Rattus norvegicus 6-pyruvoyl tetrahydrobiopterin synthase (Pts)

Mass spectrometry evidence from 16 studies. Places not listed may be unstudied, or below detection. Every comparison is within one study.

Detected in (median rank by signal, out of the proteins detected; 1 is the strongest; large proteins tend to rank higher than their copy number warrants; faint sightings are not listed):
- intestinal fluid; no. 230 of 480 (1 study)
- PC12 cells; no. 1500 of 3900 (1 study)
- submandibular gland; no. 1700 of 4700 (1 study)
- kidney; no. 2400 of 6200 (4 studies, 1200 to 3400)
- liver; no. 2100 of 4100 (5 studies, 1500 to 3000)
- kidney tubules; no. 2900 of 5900 (1 study)
- trigeminal ganglion; no. 2900 of 4800 (1 study)
- cultured neuronal cells; no. 3400 of 6300 (1 study)
- neurointermediate lobe of pituitary; no. 4000 of 7000 (1 study)

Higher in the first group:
- ZSF1 obese HFpEF vs WKY control, in liver of rats: 1.6x (n=5)

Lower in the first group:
- bile acid diet (1% w/w, 10 days) vs control diet, in colonic epithelial cells isolated from male Wistar Munich rats: 1.3x (n=5)

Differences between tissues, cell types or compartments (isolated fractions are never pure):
- tubules vs glomeruli, after ex vivo perifusion, in Rattus norvegicus: 6x higher (n=3)